## CGR3, Probable pectin methylesterase CGR3 in Arabidopsis thaliana

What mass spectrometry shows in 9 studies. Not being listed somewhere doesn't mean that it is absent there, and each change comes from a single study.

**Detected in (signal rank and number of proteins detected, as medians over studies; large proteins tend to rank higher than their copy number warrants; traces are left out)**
- mature pollen | rank 1900 of 3700 (1 study)
- seedling | rank 2600 of 4900 (4 studies, 2300 to 3800)
- root | rank 4200 of 7300 (2 studies, 3100 to 5400)

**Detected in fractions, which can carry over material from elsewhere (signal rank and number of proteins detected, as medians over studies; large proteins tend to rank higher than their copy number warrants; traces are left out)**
- root, plasma membrane | rank 860 of 4800 (1 study)

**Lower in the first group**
- seeds of Arabidopsis thaliana accession Cvi-0; imbibed (48 h) vs after-ripened seeds, monosomal fraction: 8.9x (n=3)
- seeds of Arabidopsis thaliana accession Cvi-0 vs seeds of Arabidopsis thaliana accession Col-0; Cvi-0 vs Col-0, imbibed seeds, monosomal fraction: 3.5x (n=3)
- seeds of Arabidopsis thaliana accession Cvi-0 vs seeds of Arabidopsis thaliana accession Col-0; Cvi-0 vs Col-0, imbibed seeds, polysomal fraction: 4.9x (n=3)
- whole seedlings of Arabidopsis thaliana Col-0 grown 3 days in the dark; 24 h white light vs 0 h (etiolated): 1.9x (n=3)
- whole seedlings of Arabidopsis thaliana Col-0 grown 3 days in the dark; 48 h white light vs 0 h (etiolated): 1.9x (n=3)
- whole seedlings of Arabidopsis thaliana Col-0 grown 3 days in the dark; 72 h white light vs 0 h (etiolated): 2.9x (n=3)